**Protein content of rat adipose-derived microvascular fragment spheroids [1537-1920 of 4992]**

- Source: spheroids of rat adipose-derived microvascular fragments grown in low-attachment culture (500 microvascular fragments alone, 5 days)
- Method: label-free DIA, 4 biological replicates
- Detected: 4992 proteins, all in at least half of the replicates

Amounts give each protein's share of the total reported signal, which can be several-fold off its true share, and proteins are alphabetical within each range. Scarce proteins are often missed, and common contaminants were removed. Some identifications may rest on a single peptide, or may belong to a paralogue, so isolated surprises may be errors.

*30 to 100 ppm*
- Ubiquitin-like protein FUBI-like (AABR07004876.1)
- ATP binding cassette subfamily E member 1 (Abce1)
- Abhydrolase domain containing 11 (Abhd11)
- Putative protein-lysine deacylase ABHD14B (Abhd14b)
- Abhydrolase domain containing 4, N-acyl phospholipase B (Abhd4)
- Monoacylglycerol lipase ABHD6 (Abhd6)
- Abl interactor 1 (Abi1)
- Acyl-CoA dehydrogenase family member 11 (Acad11)
- Acetyl-CoA acetyltransferase, cytosolic (Acat2)
- Aminoacylase-1A (Acy1a)
- Gamma-adducin (Add3)
- Adenosine kinase (Adk)
- ADP-ribosylhydrolase ARH1 (Adprh)
- ADP-ribosylserine hydrolase (Adprs)
- Protein argonaute-2 (Ago2)
- Alkyldihydroxyacetonephosphate synthase, peroxisomal (Agps)
- Apoptosis inducing factor, mitochondria associated 2 (Aifm2)
- Adenylate kinase 4, mitochondrial (Ak4)
- Aldehyde dehydrogenase family 16 member A1 (Aldh16a1)
- Cytosolic 10-formyltetrahydrofolate dehydrogenase (Aldh1l1)
- Aldehyde dehydrogenase family 3 member B1 (Aldh3b1)
- Alpha-1,3/1,6-mannosyltransferase ALG2 (Alg2)
- Anthrax toxin receptor (Antxr2)
- AP complex subunit sigma (Ap1s1)
- AP-3 complex subunit beta (Ap3b1)
- AP-3 complex subunit mu-1 (Ap3m1)
- ADP-ribosylation factor GTPase-activating protein 2 (Arfgap2)
- Armadillo repeat-containing protein 1 (Armc1)
- Armadillo repeat-containing X-linked protein 3 (Armcx3)
- cAMP-regulated phosphoprotein 19 (Arpp19)
- Phospholipid-transporting ATPase (Atp11a)
- V-type proton ATPase subunit H (Atp6v1h)
- Ataxin-10 (Atxn10)
- BAG cochaperone 3 (Bag3)
- Branched-chain-amino-acid aminotransferase, cytosolic (Bcat1)
- Branched-chain-amino-acid aminotransferase, mitochondrial (Bcat2)
- 2-oxoisovalerate dehydrogenase subunit alpha, mitochondrial (Bckdha)
- 2-oxoisovalerate dehydrogenase subunit beta, mitochondrial (Bckdhb)
- Myc box-dependent-interacting protein 1 (Bin1)
- Baculoviral IAP repeat-containing 6 (Birc6)
- BRCA1-associated ATM activator 1 (Brat1)
- eIF5-mimic protein 1 (Bzw2)
- Carbonic anhydrase 2 (Ca2)
- Carbonic anhydrase 5B, mitochondrial (Ca5b)
- Calcium binding protein 39 (Cab39)
- CAD protein (Cad)
- Peripheral plasma membrane protein CASK (Cask)
- Caspase-3 (Casp3)
- Caveolin-2 (Cav2)
- Chromobox 1 (Cbx1)
- Chromobox 5 (Cbx5)
- Chaperonin containing TCP1 subunit 6B (Cct6b)
- Cd300 molecule-like family member G (Cd300lg)
- CD82 antigen (Cd82)
- Serine/threonine-protein kinase MRCK beta (Cdc42bpb)
- Ceramide synthase 2 (Cers2)
- Complement factor I (Cfi)
- DNA helicase (Chd4)
- CDGSH iron-sulfur domain-containing protein 2 (Cisd2)
- Secretory carrier-associated membrane protein (Clk2)
- ATP-dependent Clp protease proteolytic subunit (Clpp)
- Clustered mitochondria protein homolog (Cluh)
- CKLF-like MARVEL transmembrane domain containing 3 (Cmtm3)
- Cornichon family AMPA receptor auxiliary protein 4 (Cnih4)
- 2',3'-cyclic-nucleotide 3'-phosphodiesterase (Cnp)
- Collagen type IV alpha 2 chain (Col4a2)
- Collagen type VI alpha 3 chain (Col6a3)
- COMM domain-containing protein 3 (Commd3)
- COMM domain containing 9 (Commd9)
- Catechol O-methyltransferase (Comt)
- Catechol-O-methyltransferase domain containing 1 (Comtd1)
- COP9 signalosome complex subunit 2 (Cops2)
- COP9 signalosome complex subunit 4 (Cops4)
- COP9 signalosome subunit 5 (Cops5)
- COP9 signalosome complex subunit 6 (Cops6)
- Coronin-1B (Coro1b)
- Copine-1 (Cpne1)
- Protein disulfide isomerase Creld2 (Creld2)
- Cysteine-rich protein 2 (Crip2)
- Crk-like protein (Crkl)
- Macrophage colony-stimulating factor 1 (Csf1)
- Casein kinase II subunit alpha (Csnk2a1)
- Src substrate cortactin (Cttn)
- Cullin 1 (Cul1)
- Cytochrome P450 20A1 (Cyp20a1)
- Cytochrome P450 4B1 (Cyp4b1)
- Drebrin-like protein (Dbnl)
- DNA damage inducible 1 homolog 2 (Ddi2)
- receptor protein-tyrosine kinase (Ddr2)
- Dihydroorotate dehydrogenase (quinone), mitochondrial (Dhodh)
- Dolichol-phosphate mannosyltransferase subunit 3 (Dpm3)
- Dihydropyrimidinase-related protein 3 (Dpysl3)
- Cytoplasmic dynein 1 light intermediate chain 2 (Dync1li2)
- Endothelial differentiation-related factor 1 (Edf1)
- Endothelin receptor type B (Ednrb)
- Elongation factor like GTPase 1 (Efl1)
- EH domain-containing protein 1 (Ehd1)
- Eukaryotic translation initiation factor 2A (Eif2a)
- Eukaryotic translation initiation factor 3 subunit J (Eif3j)
- Eukaryotic initiation factor 4A-II (Eif4a2)
- Eukaryotic translation initiation factor 5 (Eif5)
- Eukaryotic translation initiation factor 5B (Eif5b)
- ER membrane protein complex subunit 1 (Emc1)
- ER membrane protein complex subunit 8 (Emc8)
- Endoglin (Eng)
- Ectonucleotide pyrophosphatase/phosphodiesterase 4 (Enpp4)
- MICOS complex subunit MIC13 (ENSRNOG00000064847)
- T-complex protein 1 subunit eta (ENSRNOG00000068574)
- Lactate/malate dehydrogenase N-terminal domain-containing protein (ENSRNOG00000068651)
- Cytosol aminopeptidase domain-containing protein (ENSRNOG00000069260)
- 60S ribosomal protein L21 (ENSRNOG00000069381)
- Heterogeneous nuclear ribonucleoprotein Q acidic domain-containing protein (ENSRNOG00000069443)
- Perilipin (ENSRNOG00000070329)
- Endoplasmic reticulum-Golgi intermediate compartment protein (Ergic1)
- Endoplasmic reticulum-Golgi intermediate compartment protein (Ergic3)
- Erlin-2 (Erlin2)
- Endothelial cell-selective adhesion molecule (Esam)
- Extended synaptotagmin 2 (Esyt2)
- Coagulation factor X (F10)
- Junctional adhesion molecule A (F11r)
- Family with sequence similarity 114, member A1 (Fam114a1)
- Family with sequence similarity 98, member B (Fam98b)
- Farnesyl pyrophosphate synthase (Fdps)
- Adrenodoxin, mitochondrial (Fdx1)
- Flap endonuclease 1 (Fen1)
- Four and a half LIM domains protein 2 (Fhl2)
- Peptidyl-prolyl cis-trans isomerase FKBP4 (Fkbp4)
- peptidylprolyl isomerase (Fkbp7)
- Peptidyl-prolyl cis-trans isomerase FKBP8 (Fkbp8)
- Filamin-C (Flnc)
- Leucine-rich repeat transmembrane protein FLRT2 (Flrt2)
- Fibronectin (Fn1)
- Fos-related antigen 2 (Fosl2)
- Far upstream element binding protein 3 (Fubp3)
- FMR1 autosomal homolog 2 (Fxr2)
- Galactose mutarotase (Galm)
- Polypeptide N-acetylgalactosaminyltransferase (Galnt2)
- Guanylate-binding protein 2 (Gbp2)
- Glutamate--cysteine ligase regulatory subunit (Gclm)
- GCN1 activator of EIF2AK4 (Gcn1)
- ATPase Get3 (Get3)
- Vitamin K-dependent gamma-carboxylase (Ggcx)
- Geranylgeranyl pyrophosphate synthase (Ggps1)
- GID complex subunit 8 homolog (Gid8)
- Gap junction alpha-1 protein (Gja1)
- GLI pathogenesis-related 2 (Glipr2)
- Glyoxalase domain-containing protein 4 (Glod4)
- Guanine nucleotide-binding protein G(s) subunit alpha isoforms XLas (Gnas)
- Golgin B1 (Golgb1)
- Golgi transport 1B (Golt1b)
- Glutathione peroxidase (Gpx7)
- Glutathione peroxidase (Gpx8)
- Growth factor receptor-bound protein 2 (Grb2)
- Gasdermin D (Gsdmd)
- Glutathione S-transferase kappa 1 (Gstk1)
- guanylate kinase (Guk1)
- Glycogenin-1 (Gyg1)
- Glycogen [starch] synthase, muscle (Gys1)
- H1.3 linker histone, cluster member (H4f3)
- Hepatoma-derived growth factor-related protein 2 (Hdgfl2)
- Hepatoma-derived growth factor-related protein 3 (Hdgfl3)
- Hydroxymethylglutaryl-CoA lyase, mitochondrial (Hmgcl)
- Heterogeneous nuclear ribonucleoprotein A1 (Hnrnpa1)
- Heterogeneous nuclear ribonucleoprotein L (Hnrnpl)
- Heterogeneous nuclear ribonucleoprotein U-like 1 (Hnrnpul1)
- Hook microtubule-tethering protein 3 (Hook3)
- Hippocalcin-like protein 1 (Hpcal1)
- Heat shock 70 kDa protein 1A (Hspa1a/Hspa1b)
- Isoamyl acetate-hydrolyzing esterase 1 homolog (Iah1)
- Insulin-like growth factor binding protein 7 (Igfbp7)
- Interleukin-11 (Il11)
- Protein IMPACT (Impact)
- Indolethylamine N-methyltransferase (Inmt)
- Importin 7 (Ipo7)
- ISG15 ubiquitin-like modifier (Isg15)
- Integrin subunit alpha 2 (Itga2)
- Protein jagunal homolog 1 (Jagn1)
- Junction plakoglobin (Jup)
- Lysine--tRNA ligase (Kars1)
- Ragulator complex protein LAMTOR3 (Lamtor3)
- Protein lin-7 homolog C (Lin7c)
- Lethal(2) giant larvae protein homolog 1 (Llgl1)
- Heterogeneous nuclear ribonucleoprotein A3-like (LOC100911361)
- Small nuclear ribonucleoprotein G (LOC687679)
- LSM12 homolog (Lsm12)
- LSM6 homolog, U6 small nuclear RNA and mRNA degradation associated (Lsm6)
- LSM7 homolog, U6 small nuclear RNA and mRNA degradation associated (Lsm7)
- Lymphocyte-specific protein 1 (Lsp1)
- Microtubule-associated protein 1 light chain 3 beta (Map1lc3b)
- Microtubule-associated protein 1S (Map1s)
- MAP7 domain-containing protein 1 (Map7d1)
- Mitogen-activated protein kinase 14 (Mapk14)
- non-specific serine/threonine protein kinase (Mapkapk2)
- Membrane bound O-acyltransferase domain containing 7-like 1 (Mboat7)
- Methylcrotonoyl-CoA carboxylase subunit alpha, mitochondrial (Mccc1)
- Malignant T-cell-amplified sequence 1 (Mcts1)
- NADP-dependent malic enzyme (Me1)
- Protein MEMO1 (Memo1)
- Methionine aminopeptidase (Metap1)
- Methionine aminopeptidase 2 (Metap2)
- Major facilitator superfamily domain containing 10 (Mfsd10)
- Microsomal glutathione S-transferase 2 (Mgst2)
- Protein MIX23 (Mix23)
- Malonyl-CoA decarboxylase, mitochondrial (Mlycd)
- ER membrane protein complex subunit 5 (Mmgt1)
- Interferon activated gene 204 (Mnda)
- MOB kinase activator 1A (Mob1a)
- Mannosyl-oligosaccharide glucosidase (Mogs)
- 3-mercaptopyruvate sulfurtransferase (Mpst)
- Myelin protein P0 (Mpz)
- Large ribosomal subunit protein mL38 (Mrpl38)
- Cytochrome c oxidase subunit 1 (Mt-co1)
- Metaxin 2 (Mtx2)
- Myeloid-associated differentiation marker (Myadm)
- Myosin regulatory light chain 12B (Myl12b)
- N-acetyl-D-glucosamine kinase (Nagk)
- ATP-dependent (S)-NAD(P)H-hydrate dehydratase (Naxd)
- Nck-associated protein 1 (Nckap1)
- NADH dehydrogenase [ubiquinone] iron-sulfur protein 2, mitochondrial (Ndufs2)
- NADH dehydrogenase [ubiquinone] flavoprotein 1, mitochondrial (Ndufv1)
- HECT-type E3 ubiquitin transferase (Nedd4l)
- Neudesin (Nenf)
- Nuclear factor NF-kappa-B p105 subunit (Nfkb1)
- NHL repeat containing 3 (Nhlrc3)
- NLR family member X1 (Nlrx1)
- Nucleolar protein 9 (Nol9)
- Non-POU domain-containing octamer-binding protein (Nono)
- Aminopeptidase-like 1 (Npepl1)
- Nucleophosmin/nucleoplasmin, 3 (Npm3)
- NudC domain-containing protein 1 (Nudcd1)
- Dynamin-like GTPase OPA1, mitochondrial (Opa1)
- Succinyl-CoA:3-ketoacid coenzyme A transferase 1, mitochondrial (Oxct1)
- Prolyl 3-hydroxylase 1 (P3h1)
- Poly(A) binding protein interacting protein 1 (Paip1)
- 3'-phosphoadenosine 5'-phosphosulfate synthase 1 (Papss1)
- Protein PAT1 homolog 1 (Patl1)
- Pyruvate carboxylase, mitochondrial (Pc)
- phosphoenolpyruvate carboxykinase (GTP) (Pck2)
- Protein-L-isoaspartate(D-aspartate) O-methyltransferase (Pcmt1)
- PEST proteolytic signal-containing nuclear protein (Pcnp)
- 28 kDa heat- and acid-stable phosphoprotein (Pdap1)
- Platelet-derived growth factor receptor alpha (Pdgfra)
- Protein-serine/threonine kinase (Pdk3)
- Peflin (Pef1)
- Pyroglutamyl-peptidase 1 (Pgpep1)
- Phytanoyl-CoA dioxygenase domain-containing protein 1 (Phyhd1)
- Phosphatidylinositol 4-kinase type 2-alpha (Pi4k2a)
- GPI-anchor transamidase (Pigk)
- GPI-anchor transamidase component PIGS (Pigs)
- Phosphatidylinositol transfer protein beta isoform (Pitpnb)
- Plakophilin 1 (Pkp1)
- 1-phosphatidylinositol 4,5-bisphosphate phosphodiesterase delta-1 (Plcd1)
- Plectin (Plec)
- Procollagen-lysine,2-oxoglutarate 5-dioxygenase 2 (Plod2)
- Plastin 1 (Pls1)
- Pyridoxine-5'-phosphate oxidase (Pnpo)
- Protein O-glucosyltransferase 1 (Poglut1)
- Protein O-glucosyltransferase 3 (Poglut3)
- Periostin (Postn)
- Peptidyl-prolyl cis-trans isomerase (Ppic)
- Peptidyl-prolyl cis-trans isomerase F, mitochondrial (Ppif)
- Peptidyl-prolyl cis-trans isomerase (Ppil1)
- Protein phosphatase inhibitor 2 (Ppp1r2)
- Serine/threonine-protein phosphatase 2A catalytic subunit alpha isoform (Ppp2ca)
- Calcineurin subunit B type 1 (Ppp3r1)
- Guanine nucleotide-exchange factor SEC12 (Preb)
- Prolyl endopeptidase (Prep)
- Pre-mRNA-processing factor 19 (Prpf19)
- Ribose-phosphate pyrophosphokinase 2 (Prps2)
- Proline-rich coiled-coil 2C (Prrc2c)
- 26S proteasome non-ATPase regulatory subunit 9 (Psmd9)
- Polypyrimidine tract-binding protein 3 (Ptbp3)
- Prostacyclin synthase (Ptgis)
- Prostaglandin reductase 2 (Ptgr2)
- Serine/threonine-protein phosphatase 2A activator (Ptpa)
- Tyrosine-protein phosphatase non-receptor type 1 (Ptpn1)
- aminoacyl-tRNA hydrolase (Ptrh2)
- Pyrroline-5-carboxylate reductase 3 (Pycr3)
- Ras-related protein Rab-31 (Rab31)
- RAB33B, member RAS oncogene family (Rab33b)
- Ras-related protein Rab-9A (Rab9a)
- Ras-related protein Ral-A (Rala)
- Ral GTPase-activating protein subunit alpha-2 (Ralgapa2)
- Serine hydrolase RBBP9 (Rbbp9)
- RNA-binding protein with multiple splicing (Rbpms)
- Reticulocalbin-2 (Rcn2)
- Regulator of microtubule dynamics protein 2 (Rmdn2)
- mRNA cap guanine-N(7) methyltransferase (Rnmt)
- Aminopeptidase B (Rnpep)
- Ro60, Y RNA binding protein (Ro60)
- ribose-5-phosphate isomerase (Rpia)
- Ras-related protein R-Ras (Rras)
- RNA 3'-terminal-phosphate cyclase (ATP) (Rtca)
- SAP domain-containing ribonucleoprotein (Sarnp)
- Ribosome maturation protein SBDS (Sbds)
- Saccharopine dehydrogenase-like oxidoreductase (Sccpdh)
- Sec1 family domain-containing protein 1 (Scfd1)
- Protein transport protein SEC23 (Sec23b)
- SEC24 homolog A, COPII coat complex component (Sec24a)
- Methanethiol oxidase (Selenbp1)
- Neuronal-specific septin-3 (Septin3)
- Septin-5 (Septin5)
- SERPINE1 mRNA-binding protein 1 (Serbp1)
- Leukocyte elastase inhibitor A (Serpinb1a)
- Splicing factor 3b, subunit 3 (Sf3b3)
- Swi5-dependent recombination DNA repair protein 1 homolog (Sfr1)
- Small glutamine-rich tetratricopeptide repeat-containing protein alpha (Sgta)
- Endophilin-B1 (Sh3glb1)
- SH3 and PX domains 2B (Sh3pxd2b)
- Natural resistance-associated macrophage protein 1 (Slc11a1)
- Natural resistance-associated macrophage protein 2 (Slc11a2)
- Solute carrier family 12 member 9 (Slc12a9)
- Neutral amino acid transporter B(0) (Slc1a5)
- Mitochondrial dicarboxylate carrier (Slc25a10)
- Zinc transporter SLC39A7 (Slc39a7)
- Choline transporter-like protein 1 (Slc44a1)
- STE20-like serine/threonine-protein kinase (Slk)
- Cyclic GMP-AMP phosphodiesterase SMPDL3A (Smpdl3a)
- NHP2-like protein 1 (Snu13)
- Sterol O-acyltransferase 1 (Soat1)
- Protein spinster homolog 1 (Spns1)
- Spectrin beta chain (Sptbn1)
- Signal recognition particle subunit SRP54 (Srp54)
- Signal recognition particle 9 kDa protein (Srp9)
- Signal recognition particle receptor subunit beta (Srprb)
- Serine/arginine repetitive matrix 2 (Srrm2)
- Arsenite-resistance protein 2 (Srrt)
- Serine/arginine-rich splicing factor 1 (Srsf1)
- Single-stranded DNA-binding protein, mitochondrial (Ssbp1)
- Signal transducer and activator of transcription 3 (Stat3)
- Serine/threonine-protein kinase 24 (Stk24)
- Stomatin (Stom)
- Stomatin-like protein 2, mitochondrial (Stoml2)
- Activated RNA polymerase II transcriptional coactivator p15 (Sub1)
- Sulfotransferase 1A1 (Sult1a1)
- Small ubiquitin-related modifier 1 (Sumo1)
- Sushi domain containing 2 (Susd2)
- DNA repair protein SWI5 homolog (Swi5)
- Antigen peptide transporter 1 (Tap1)
- TBC1 domain family, member 15 (Tbc1d15)
- Tubulin folding cofactor B (Tbcb)
- Transcription elongation factor A protein 1 (Tcea1)
- Transcription elongation regulator 1 (Tcerg1)
- Very-long-chain enoyl-CoA reductase (Tecr)
- Testin (Tes)
- Thy-1 membrane glycoprotein (Thy1)
- Metalloproteinase inhibitor 1 (Timp1)
- Transmembrane 9 superfamily member 4 (Tm9sf4)
- Transmembrane emp24 domain-containing protein 3 (Tmed3)
- Transmembrane protein 106B (Tmem106b)
- Porimin (Tmem123)
- Protein kish (Tmem167a)
- Transmembrane protein 214 (Tmem214)
- Transmembrane protein 33 (Tmem33)
- Transmembrane protein 87A (Tmem87a)
- Thioredoxin-related transmembrane protein 4 (Tmx4)
- TNF alpha induced protein 6 (Tnfaip6)
- Mitochondrial import receptor subunit TOM40 homolog (Tomm40)
- Tropomyosin alpha-1 chain (Tpm1)
- Telomerase RNA component interacting RNase (Trir)
- TSC22 domain family protein 1 (Tsc22d1)
- Translin-associated protein X (Tsnax)
- Twinfilin actin-binding protein 2 (Twf2)
- Thioredoxin, mitochondrial (Txn2)
- Ubiquitin-like modifier-activating enzyme 5 (Uba5)
- Ubiquitin associated protein 2-like (Ubap2l)
- Ubiquitin-conjugating enzyme E2 Z (Ube2z)
- Ubiquilin-1 (Ubqln1)
- E3 ubiquitin-protein ligase UBR4 (Ubr4)
- Ubiquitin carboxyl-terminal hydrolase isozyme L3 (Uchl3)
- Ufm1-specific protease 2 (Ufsp2)
- UDP-glucuronosyltransferase 1A1 (Ugt1a1)
- Uridine 5'-monophosphate synthase (Umps)
- UPF1, RNA helicase and ATPase (Upf1)
- Uroporphyrinogen decarboxylase (Urod)
- Ubiquitin carboxyl-terminal hydrolase 7 (Usp7)
- Utrophin (Utrn)
- Valine--tRNA ligase (Vars1)
- Wiskott-Aldrich syndrome protein family member (Wasf2)
- Tyrosine--tRNA ligase, cytoplasmic (Yars1)
- Protein YIF1B (Yif1b)
- Synaptobrevin homolog YKT6 (Ykt6)
- YTH domain-containing family protein (Ythdf3)
- mRNA decay activator protein ZFP36L1 (Zfp36l1)